Maintenance of telomere capping protein 1 (SPCC1322.09), Schizosaccharomyces pombe

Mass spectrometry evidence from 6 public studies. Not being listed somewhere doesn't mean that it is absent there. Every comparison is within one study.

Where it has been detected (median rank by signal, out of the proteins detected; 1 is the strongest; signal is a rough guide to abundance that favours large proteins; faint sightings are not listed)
• cultured cells	rank 1200 of 1800 (4 studies, 580 to 1500)

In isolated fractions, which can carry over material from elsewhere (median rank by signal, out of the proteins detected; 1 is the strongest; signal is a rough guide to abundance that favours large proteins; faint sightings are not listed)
• cultured cells, culture medium	rank 720 of 2800 (1 study)

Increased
• fission yeast p41-nmt1:slp1 cells grown in EMM; thiamine (4 h, slp1 repression) vs 0 h: 1.7-fold (n=4)
• fission yeast p41-nmt1:slp1 cells grown in EMM; thiamine (5 h, slp1 repression) vs 0 h: 1.8-fold (n=4)
• fission yeast p41-nmt1:slp1 cells grown in EMM; thiamine (6 h, slp1 repression) vs 0 h: 1.6-fold (n=4)
• Schizosaccharomyces pombe whole-cell lysates; phosphate-free medium for 4 h vs before starvation: 1.3-fold
• Schizosaccharomyces pombe whole-cell lysates; phosphate-free medium for 8 h vs before starvation: 1.4-fold
• Schizosaccharomyces pombe whole-cell lysates; phosphate-free medium for 12 h vs before starvation: 1.4-fold
• Schizosaccharomyces pombe whole-cell lysates; phosphate-free medium for 24 h vs before starvation: 1.3-fold